Ralgapa2, Ral GTPase-activating protein subunit alpha-2, Rattus norvegicus [P86411]

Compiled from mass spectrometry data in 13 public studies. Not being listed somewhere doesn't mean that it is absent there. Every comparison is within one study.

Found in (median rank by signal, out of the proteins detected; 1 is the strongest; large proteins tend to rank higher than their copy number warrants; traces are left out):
bone marrow mesenchymal stromal cells | no. 610 of 7300 (1 study)
INS-1E cells | no. 1300 of 10000 (1 study)
INS-1 832/13 cells | no. 1100 of 3200 (1 study)
Sertoli cells | no. 1500 of 4400 (1 study)
INS-1 cells | no. 2300 of 5000 (1 study)
cardiomyocytes | no. 2600 of 5500 (1 study)
heart | no. 3200 of 6700 (1 study)
kidney | no. 4200 of 7600 (2 studies, 4000 to 4500)
primitive heart tube | no. 4400 of 7100 (1 study)
heart primordium | no. 4600 of 7200 (1 study)

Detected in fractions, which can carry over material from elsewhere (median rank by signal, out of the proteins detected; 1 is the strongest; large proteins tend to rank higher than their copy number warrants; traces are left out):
INS-1E cells, membranes | no. 1000 of 9300 (1 study)
INS-1E cells, cytoplasm | no. 950 of 6800 (1 study)

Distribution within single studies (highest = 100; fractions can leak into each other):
fractions of INS-1E cells: cytoplasm 100, membranes 73, whole 52, nucleus 14

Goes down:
ZSF1 obese HFpEF vs WKY control [liver of rats]: 1.9× (n=5)
Tbx18 transduction vs GFP transduction [neonatal rat ventricular myocytes in culture]: 1.3× (n=5)

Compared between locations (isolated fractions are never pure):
nucleus vs total lysate [Rattus norvegicus INS-1E cells]: 4× lower (n=3)

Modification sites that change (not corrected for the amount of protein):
S765 phosphorylation (P86411): tacrolimus vs DMSO/PEG vehicle [kidney of Wistar rats]: 2.2× higher (n=5)